Title: Glycogen debranching enzyme (Agl), Drosophila melanogaster

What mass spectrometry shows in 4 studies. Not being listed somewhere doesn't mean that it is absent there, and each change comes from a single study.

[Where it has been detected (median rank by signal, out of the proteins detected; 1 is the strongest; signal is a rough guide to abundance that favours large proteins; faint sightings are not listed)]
• larva: no. 640 of 5100 (2 studies, 340 to 950)
• prepupa: no. 1000 of 6900 (1 study)
• testis: no. 1800 of 5700 (1 study)
• embryo: no. 1100 of 1600 (1 study)